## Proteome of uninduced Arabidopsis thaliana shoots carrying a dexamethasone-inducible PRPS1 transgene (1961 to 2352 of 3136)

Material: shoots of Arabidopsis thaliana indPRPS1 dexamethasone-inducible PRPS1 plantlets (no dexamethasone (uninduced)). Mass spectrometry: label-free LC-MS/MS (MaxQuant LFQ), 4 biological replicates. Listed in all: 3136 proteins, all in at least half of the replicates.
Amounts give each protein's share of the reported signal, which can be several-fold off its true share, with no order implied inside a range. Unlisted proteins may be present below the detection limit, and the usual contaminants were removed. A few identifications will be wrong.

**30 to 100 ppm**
gene	protein name
ACP2	Acyl carrier protein 2, chloroplastic
ALY1	THO complex subunit 4A
At1g41830	SKU5-similar 6
At1g64710	Alcohol dehydrogenase-like 4
At1g67680	SRP72 RNA-binding domain
At1g77060	Carboxyvinyl-carboxyphosphonate phosphorylmutase, chloroplastic
At2g47380/At5g61310	Probable cytochrome c oxidase subunit 5C-1
AT2G47640	Small nuclear ribonucleoprotein family protein
AT3G18035.1	winged-helix DNA-binding transcription factor family protein
At3g51140	Protein of unknown function (DUF3353)
At4g12830	alpha/beta-Hydrolases superfamily protein
At4g20830	Berberine bridge enzyme-like 19
AT4G36190	Serine carboxypeptidase S28 family protein
At4g36750	Probable NAD(P)H dehydrogenase (quinone) FQR1-like 2
AT4G37550	Acetamidase/Formamidase family protein
At5g63680	Pyruvate kinase family protein
BCAT4	Methionine aminotransferase BCAT4
BGLU26	Beta-glucosidase 26, peroxisomal
BIG3	Brefeldin A-inhibited guanine nucleotide-exchange protein 3
CAND1	Cullin-associated NEDD8-dissociated protein 1
CAT1	Catalase-1
CCS	Copper chaperone for superoxide dismutase, chloroplastic/cytosolic
CXE5	Probable carboxylesterase 5
CYP19-3	Peptidyl-prolyl cis-trans isomerase CYP19-3
CYP28	Peptidyl-prolyl cis-trans isomerase CYP28, chloroplastic
DDB1A	DNA damage-binding protein 1a
DPE1	4-alpha-glucanotransferase DPE1, chloroplastic/amyloplastic
DRG1/DRG2	Developmentally-regulated G-protein 1
EIF(ISO)4G2	Eukaryotic translation initiation factor isoform 4G-2
ENODL14	Early nodulin-like protein 14
FACT	Fatty alcohol:caffeoyl-CoA acyltransferase
FLR1	Leucine-rich repeat protein FLOR 1
FTIP4/FTIP3	FT-interacting protein 4
JMJ30	Lysine-specific demethylase JMJ30
LOG8	Cytokinin riboside 5'-monophosphate phosphoribohydrolase LOG8
LUT2	Lycopene epsilon cyclase, chloroplastic
MIC60	MICOS complex subunit MIC60, mitochondrial
ndhJ	NAD(P)H-quinone oxidoreductase subunit J, chloroplastic
NUDT7	Nudix hydrolase 7
RPL18C	Large ribosomal subunit protein eL18x
rpoC2	DNA-directed RNA polymerase subunit beta''
SBT3.13	Subtilisin-like protease SBT3.13
SCPL25	Serine carboxypeptidase-like 25
SEC24B	Protein transport protein SEC24 B
SKL2	Probable inactive shikimate kinase like 2, chloroplastic
SMD1B/SMD1A	Small nuclear ribonucleoprotein SmD1b
STP1	Sugar transport protein 1
TIC20-II	Protein TIC 20-II, chloroplastic
TOM2AH2	Tetraspanin-18
TRX5	Thioredoxin H5
UGT85A1	UDP-glycosyltransferase 85A1
WCRKC1	Thioredoxin-like 3-1, chloroplastic

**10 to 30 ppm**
gene or accession	protein
4CLL5	Peroxisomal OPC-8:0-CoA ligase 1
4CLL7	4-coumarate--CoA ligase-like 7
ABC1K1	Protein ACTIVITY OF BC1 COMPLEX KINASE 1, chloroplastic
ABCC1	ABC transporter C family member 1
ABCC14	ABC transporter C family member 14
ABCG12/ABCG15	ABC transporter G family member 12
ACX3	Acyl-coenzyme A oxidase 3, peroxisomal
ADF4	Actin-depolymerizing factor 4
ADH1	Alcohol dehydrogenase class-P
ADK2	Adenylate kinase 3
ADNT1	Mitochondrial adenine nucleotide transporter ADNT1
AGD5	ADP-ribosylation factor GTPase-activating protein AGD5
AGD9	Probable ADP-ribosylation factor GTPase-activating protein AGD9
AHASS2	Acetolactate synthase small subunit 2, chloroplastic
AK1	Aspartokinase 1, chloroplastic
ALDH3H1	Aldehyde dehydrogenase family 3 member H1
ALDH3I1	Aldehyde dehydrogenase family 3 member I1, chloroplastic
ALY2	THO complex subunit 4B
AMPD	AMP deaminase
AOC1	Allene oxide cyclase 1, chloroplastic
AP4M	AP-4 complex subunit mu
APG	GDSL esterase/lipase APG
APR3	5'-adenylylsulfate reductase 3, chloroplastic
APS3	ATP-sulfurylase 3, chloroplastic
ARASP	Membrane metalloprotease ARASP, chloroplastic
ARC6	Protein ACCUMULATION AND REPLICATION OF CHLOROPLASTS 6, chloroplastic
ARF3	ADP-ribosylation factor 3
ASPG1	Protein ASPARTIC PROTEASE IN GUARD CELL 1
AT1G02080	transcription regulators
At1g06650	1-aminocyclopropane-1-carboxylate oxidase homolog 3
AT1G09490	NAD(P)-binding Rossmann-fold superfamily protein
At1g15730	Cobalamin biosynthesis CobW-like protein
At1g21670	LOCATED IN: cell wall, plant-type cell wall
At1g31160	HISTIDINE TRIAD NUCLEOTIDE-BINDING 2
At1g31730	AP-4 complex subunit epsilon
At1g33600	Leucine-rich repeat (LRR) family protein
AT1G48620.1	high mobility group A5
At1g50380	Prolyl oligopeptidase family protein
At1g50450	Saccharopine dehydrogenase
At1g54220	Dihydrolipoyllysine-residue acetyltransferase component 3 of pyruvate dehydrogenase complex, mitochondrial
At1g54860	Glycoprotein membrane precursor GPI-anchored
At1g57770	FAD/NAD(P)-binding oxidoreductase family protein
At1g60070	AP-1 complex subunit gamma-2
At1g61900	Uncharacterized GPI-anchored protein At1g61900
At1g65230	Transmembrane protein, putative (DUF2358)
AT1G69250	Nuclear transport factor 2 (NTF2) family protein with RNA binding (RRM-RBD-RNP motifs) domain
AT2G04039.2	unknown protein
At2g05310	unknown protein
AT2G07360	SH3 domain-containing protein
At2g17695	UPF0548 protein At2g17695
At2g22795	unknown protein
AT2G24420	DNA repair ATPase-related
AT2G26340	unknown protein
At2g31490	unknown protein
At2g33410	RNA-binding (RRM/RBD/RNP motifs) family protein
AT2G33600	NAD(P)-binding Rossmann-fold superfamily protein
AT2G35830	unknown protein
At2g36145	unknown protein
AT2G36410	Family of unknown function (DUF662)
At2g37690	phosphoribosylaminoimidazole carboxylase, putative / AIR carboxylase, putative
At2g40600	appr-1-p processing enzyme family protein
At2g42770	Peroxisomal membrane 22 kDa (Mpv17/PMP22) family protein
At2g43630	FUNCTIONS IN: molecular_function unknown
At2g44310	Calcium-binding EF-hand family protein
At2g45300	3-phosphoshikimate 1-carboxyvinyltransferase, chloroplastic
At2g45640	Histone deacetylase complex subunit SAP18
At3g01520	Universal stress protein A-like protein
AT3G04260.1	plastid transcriptionally active 3
AT3G07460	Protein of unknown function, DUF538
At3g07670	Rubisco methyltransferase family protein
At3g07680	Transmembrane emp24 domain-containing protein p24beta2
AT3G11450.1	DnaJ domain
AT3G12670.1	CTP synthase family protein
At3g15090	GroES-like zinc-binding alcohol dehydrogenase family protein
At3g15980	Coatomer subunit beta'-3
At3g16530	Lectin-like protein At3g16530
At3g16850	Pectin lyase-like superfamily protein
At3g17930	unknown protein
At3g28220	TRAF-like family protein
At3g50270	HXXXD-type acyl-transferase family protein
AT3G59870.1	unknown protein
AT3G61820.1	Eukaryotic aspartyl protease family protein
At4g12590	Protein of unknown function DUF106, transmembrane
AT4G13350	NSP (nuclear shuttle protein)-interacting GTPase
At4g13720	Inosine triphosphate pyrophosphatase
AT4G14301	unknown protein
AT4G21105	cytochrome-c oxidases
AT4G21445.1	unknown protein
AT4G21620	glycine-rich protein
At4g24330	Protein of unknown function (DUF1682)
AT4G28706	pfkB-like carbohydrate kinase family protein
At4g28740	FUNCTIONS IN: molecular_function unknown
At4g28780	GDSL esterase/lipase At4g28780
At4g29680	Alkaline-phosphatase-like family protein
AT4G30330	Small nuclear ribonucleoprotein family protein
AT4G30720.1	FAD/NAD(P)-binding oxidoreductase family protein
At4g33500	Probable protein phosphatase 2C 62
AT4G38225	unknown protein
AT4G38810.2	Calcium-binding EF-hand family protein
AT4G39040.2	RNA-binding CRS1 / YhbY (CRM) domain protein
At5g03900	Uncharacterized protein At5g03900, chloroplastic
At5g07340	Calnexin homolog 2
AT5G08160	serine/threonine protein kinase 3
At5g12110	Elongation factor 1-beta 1
AT5G20060	alpha/beta-Hydrolases superfamily protein
At5g22620	Probable 2-carboxy-D-arabinitol-1-phosphatase
At5g24710	Transducin/WD40 repeat-like superfamily protein
At5g27450	Mevalonate kinase
At5g39590	TLD-domain containing nucleolar protein
AT5G44720	Molybdenum cofactor sulfurase family protein
At5g46070	Guanylate-binding family protein
At5g48790	Domain of unknown function (DUF1995)
AT5G54750	Transport protein particle (TRAPP) component
At5g57330	Galactose mutarotase-like superfamily protein
At5g62140	unknown protein
AT5G62350.1	Plant invertase/pectin methylesterase inhibitor superfamily protein
AT5G64130	cAMP-regulated phosphoprotein 19-related protein
At5g64380	Inositol monophosphatase family protein
At5g65750	2-oxoglutarate dehydrogenase, E1 component
At5g65840	Thioredoxin superfamily protein
At5g66720	Probable protein phosphatase 2C 80
ATR2	NADPH--cytochrome P450 reductase 2
ATS3A	Embryo-specific protein ATS3A
B''BETA/B''GAMMA	Serine/threonine protein phosphatase 2A regulatory subunit B''beta
BCAT5	Branched-chain-amino-acid aminotransferase 5, chloroplastic
BETAA-AD	Beta-adaptin-like protein A
BETAB-AD	Beta-adaptin-like protein B
BFRUCT3	Acid beta-fructofuranosidase 3, vacuolar
BGAL8	Beta-galactosidase 8
BGLU42	Beta-glucosidase 42
BRN1	RNA-binding protein BRN1
BXL4	Beta-D-xylosidase 4
CAD1	Probable cinnamyl alcohol dehydrogenase 1
CARK1	Receptor-like cytoplasmic kinase 1
CATHB3	Cathepsin B-like protease 3
CB5LP	Cytochrome B5-like protein
CBF5	H/ACA ribonucleoprotein complex subunit 4
CFIS2	Pre-mRNA cleavage factor Im 25 kDa subunit 2
CHL	Chloroplastic lipocalin
CLASP	CLIP-associated protein
CLC-A	Chloride channel protein CLC-a
CML12	Calmodulin-like protein 12
CML14	Probable calcium-binding protein CML14
CPK5/CPK6	Calcium-dependent protein kinase 5
CPN60B3	Chaperonin 60 subunit beta 3, chloroplastic
CRK10/CRK34	Cysteine-rich receptor-like protein kinase 10
CRWN1	Protein CROWDED NUCLEI 1
CSN4	COP9 signalosome complex subunit 4
CSN7	COP9 signalosome complex subunit 7
CSP1	Cold shock protein 1
CUL1	Cullin-1
CYC1-1	Cytochrome c1 1, heme protein, mitochondrial
CYS4	Cysteine proteinase inhibitor 4
CYSD2	Bifunctional L-3-cyanoalanine synthase/cysteine synthase D2
DEGP8	Protease Do-like 8, chloroplastic
DEK3	DEK domain-containing chromatin-associated protein 3
DRG3	Developmentally-regulated G-protein 3
DUT	Deoxyuridine 5'-triphosphate nucleotidohydrolase
DWF5	7-dehydrocholesterol reductase
ECA4/ECA1	Calcium-transporting ATPase 4, endoplasmic reticulum-type
EIF(ISO)4E	Eukaryotic translation initiation factor isoform 4E
EIF4B3	Eukaryotic translation initiation factor 4B3
EIF4E1	Eukaryotic translation initiation factor 4E-1
EIF4G	Eukaryotic translation initiation factor 4G
EIF6-2	Eukaryotic translation initiation factor 6-2
ELF6	Lysine-specific demethylase ELF6
EMB2731	ER membrane protein complex subunit 8/9 homolog
ENO3	Cytosolic enolase 3
EPSIN1	Clathrin interactor EPSIN 1
ERD15	Protein EARLY RESPONSIVE TO DEHYDRATION 15
EXA1	Protein ESSENTIAL FOR POTEXVIRUS ACCUMULATION 1
FACE1	CAAX prenyl protease 1 homolog
FAP3	Fatty-acid-binding protein 3, chloroplastic
FAX1	Protein FATTY ACID EXPORT 1, chloroplastic
FAX2	Protein FATTY ACID EXPORT 2, chloroplastic
FIM5	Fimbrin-5
FIP1	GEM-like protein 1
FIS1A	Mitochondrial fission 1 protein A
FKBP16-1	Peptidyl-prolyl cis-trans isomerase FKBP16-1, chloroplastic
FKBP18	Peptidyl-prolyl cis-trans isomerase FKBP18, chloroplastic
FKBP19	Peptidyl-prolyl cis-trans isomerase FKBP19, chloroplastic
FKFBP	6-phosphofructo-2-kinase/fructose-2,6-bisphosphatase
FLK	Flowering locus K homology domain
FLN1	Fructokinase-like 1, chloroplastic
FPS2	Farnesyl pyrophosphate synthase 2
FTSHI1	Probable inactive ATP-dependent zinc metalloprotease FTSHI 1, chloroplastic
FTSZ2-2	Cell division protein FtsZ homolog 2-2, chloroplastic
G6PD5	Glucose-6-phosphate 1-dehydrogenase 5, cytoplasmic
GAE6	UDP-glucuronate 4-epimerase 6
GGR	Heterodimeric geranylgeranyl pyrophosphate synthase small subunit, chloroplastic
GLDH	L-galactono-1,4-lactone dehydrogenase, mitochondrial
GLTP1	Glycolipid transfer protein 1
GLU2	Ferredoxin-dependent glutamate synthase 2, chloroplastic
GLY3	Persulfide dioxygenase ETHE1 homolog, mitochondrial
GPAT4	Glycerol-3-phosphate 2-O-acyltransferase 4
GSNAP	Gamma-soluble NSF attachment protein
GSTT1	Glutathione S-transferase T1
GSTU18	Glutathione S-transferase U18
GYRBM	DNA gyrase subunit B, mitochondrial
HDT3	Histone deacetylase HDT3
HIR2	Hypersensitive-induced response protein 2
HISN2	Histidine biosynthesis bifunctional protein hisIE, chloroplastic
HPCA1	Leucine-rich repeat receptor protein kinase HPCA1
IMPA4	Importin subunit alpha-4
INVE	Alkaline/neutral invertase E, chloroplastic
IQD2	Protein IQ-DOMAIN 2
ISS1	Aromatic aminotransferase ISS1
ITPK1	Inositol-tetrakisphosphate 1-kinase 1
JAL22	Jacalin-related lectin 22
JAL5	Jacalin-related lectin 5
KAT5	3-ketoacyl-CoA thiolase 5, peroxisomal
KING1	SNF1-related protein kinase regulatory subunit gamma-1
KOR	Endoglucanase 25
LACS8	Long chain acyl-CoA synthetase 8
LGALDH	L-galactose dehydrogenase
LKHA4	Leucine aminopeptidase
LTD	Protein LHCP TRANSLOCATION DEFECT
MAP1A	Methionine aminopeptidase 1A
MBS2	Protein METHYLENE BLUE SENSITIVITY 2
MDAR4	Monodehydroascorbate reductase 4, peroxisomal
MENB	1,4-dihydroxy-2-naphthoyl-CoA synthase, peroxisomal
MFP2	Peroxisomal fatty acid beta-oxidation multifunctional protein MFP2
MPK4/MPK11	Mitogen-activated protein kinase 4
MPPalpha2	Probable mitochondrial-processing peptidase subunit alpha-2, chloroplastic/mitochondrial
MRL1	Pentatricopeptide repeat-containing protein MRL1, chloroplastic
MRS2-11	Magnesium transporter MRS2-11, chloroplastic
MURE	UDP-N-acetylmuramoyl-L-alanyl-D-glutamate--2,6-diaminopimelate ligase MurE homolog, chloroplastic
NAA10	N-terminal acetyltransferase A complex catalytic subunit NAA10
ND2	NADH-ubiquinone oxidoreductase chain 2
ndhD	NAD(P)H-quinone oxidoreductase chain 4, chloroplastic
OEP80	Outer envelope protein 80, chloroplastic
OVA1	Methionine--tRNA ligase, chloroplastic/mitochondrial
P2	NADP-dependent alkenal double bond reductase P2
P5CSB	Delta-1-pyrroline-5-carboxylate synthase B
PAA2	Proteasome subunit alpha type-6-B
PAE11	Pectin acetylesterase 11
PAL1	Phenylalanine ammonia-lyase 1
PAO	Pheophorbide a oxygenase, chloroplastic
PAS2	Very-long-chain (3R)-3-hydroxyacyl-CoA dehydratase PASTICCINO 2
PDS5A	Sister chromatid cohesion protein PDS5 homolog A
PFD6	Prefoldin subunit 6
PFP-ALPHA2	Pyrophosphate--fructose 6-phosphate 1-phosphotransferase subunit alpha 2
PGIP2	Polygalacturonase inhibitor 2
PGRL1B	PGR5-like protein 1B, chloroplastic
PHB1	Prohibitin-1, mitochondrial
PHOS32	Universal stress protein PHOS32
PIN3	Auxin efflux carrier component 3
PLSP1	Chloroplast processing peptidase
PNSB5	Photosynthetic NDH subunit of subcomplex B 5, chloroplastic
PP2A2/PP2A1/PP2A5	Serine/threonine-protein phosphatase PP2A-2 catalytic subunit
PP2AB1	Serine/threonine protein phosphatase 2A 55 kDa regulatory subunit B alpha isoform
PPD4	PsbP domain-containing protein 4, chloroplastic
PPH1	Protein phosphatase 2C 57
PRA1B1	PRA1 family protein B1
PRFB1	Peptide chain release factor PrfB1, chloroplastic
PRMT11	Protein arginine N-methyltransferase 1.1
PROC1	Pyrroline-5-carboxylate reductase
PRP19A	Pre-mRNA-processing factor 19 homolog 1
PRS1	Ribose-phosphate pyrophosphokinase 1, chloroplastic
PSAT2	Phosphoserine aminotransferase 2, chloroplastic
PSP	Phosphoserine phosphatase, chloroplastic
PTAC14	Protein PLASTID TRANSCRIPTIONALLY ACTIVE 14
PTEN2A	Phosphatidylinositol 3,4,5-trisphosphate 3-phosphatase and protein-tyrosine-phosphatase PTEN2A
PTI11	PTI1-like tyrosine-protein kinase 1
PUX10	Plant UBX domain-containing protein 10
PYRB	Aspartate carbamoyltransferase, chloroplastic
QCR6-1	Cytochrome b-c1 complex subunit 6-1, mitochondrial
RABA1A	Ras-related protein RABA1a
RABA2C/RABA2B	Ras-related protein RABA2c
RABE1E	Ras-related protein RABE1e
RABF1	Ras-related protein RABF1
RABF2B/RABF2A	Ras-related protein RABF2b
RAD23C	Ubiquitin receptor RAD23c
RALFL33/RALF23	Protein RALF-like 33
RFNR1	Ferredoxin--NADP reductase, root isozyme 1, chloroplastic
RGP5	Probable UDP-arabinopyranose mutase 5
RIN1	RuvB-like protein 1
RLK902	Probable inactive receptor kinase RLK902
RLM3	Disease resistance protein RLM3
RLP51	Receptor-like protein 51
RPH1	Protein RESISTANCE TO PHYTOPHTHORA 1, chloroplastic
RPL19B	Large ribosomal subunit protein eL19z
RPL19C	Large ribosomal subunit protein eL19y
RPL30B	Large ribosomal subunit protein eL30y
RPL34C	Large ribosomal subunit protein eL34x
RPL36AA	Large ribosomal subunit protein eL42z/eL42y
RPL7D	Large ribosomal subunit protein uL30w
RPL9D	Large ribosomal subunit protein uL6x
RPN13	26S proteasome regulatory subunit RPN13
RPP8	Disease resistance protein RPP8
rps18	Small ribosomal subunit protein bS18c
RPS25B	Small ribosomal subunit protein eS25y
RSZ22	Serine/arginine-rich splicing factor RSZ22
SAR1A	Small COPII coat GTPase SAR1A
SCPL34	Serine carboxypeptidase-like 34
SDRA	Short-chain dehydrogenase/reductase SDRA
SEC221	25.3 kDa vesicle transport protein SEC22-1
SEC8	Exocyst complex component SEC8
SECE1	Preprotein translocase subunit SECE1
SEOB	Protein SIEVE ELEMENT OCCLUSION B
SHM2	Serine hydroxymethyltransferase 2, mitochondrial
SLY1	SEC1 family transport protein SLY1
SQD2	Sulfoquinovosyl transferase SQD2
SS2	Starch synthase 2, chloroplastic/amyloplastic
SS3	Starch synthase 3, chloroplastic/amyloplastic
SS4	Probable starch synthase 4, chloroplastic/amyloplastic
SSL9	Protein STRICTOSIDINE SYNTHASE-LIKE 9
STN7	Serine/threonine-protein kinase STN7, chloroplastic
STN8	Serine/threonine-protein kinase STN8, chloroplastic
STR4A	Rhodanese-like domain-containing protein 4A, chloroplastic
SYP132	Syntaxin-132
TAT	Tyrosine aminotransferase
TFCB	Tubulin-folding cofactor B
TIC56	Protein TIC 56, chloroplastic
TIM9	Mitochondrial import inner membrane translocase subunit TIM9
TIP3-2/TIP3-1	Probable aquaporin TIP3-2
TOL1	TOM1-like protein 1
TOM2A	Tobamovirus multiplication protein 2A
TOPP2/TOPP5	Serine/threonine-protein phosphatase PP1 isozyme 2
TUBG1/TUBG2	Tubulin gamma-1 chain
UBP13	Ubiquitin C-terminal hydrolase 13
UCH3	Ubiquitin carboxyl-terminal hydrolase 3
UGD3	UDP-glucose 6-dehydrogenase 3
UGGT	UDP-glucose:glycoprotein glucosyltransferase
UGLYAH	(S)-ureidoglycine aminohydrolase
UGT71B1	UDP-glycosyltransferase 71B1
UGT75D1	UDP-glycosyltransferase 75D1
UGT79B2/UGT79B3	UDP-glycosyltransferase 79B2
UREG	Urease accessory protein G
USP	UDP-sugar pyrophosphorylase
UXS1	UDP-glucuronic acid decarboxylase 1
VHA-a2	V-type proton ATPase subunit a2
VHA-G2	V-type proton ATPase subunit G2
VIP1	Inositol hexakisphosphate and diphosphoinositol-pentakisphosphate kinase VIP1
VPS32.2	Vacuolar protein sorting-associated protein 32 homolog 2
VSP2	Vegetative storage protein 2
VTI11	Vesicle transport v-SNARE 11
WAT1	Protein WALLS ARE THIN 1
WHY3	Single-stranded DNA-binding protein WHY3, chloroplastic
XTH6	Probable xyloglucan endotransglucosylase/hydrolase protein 6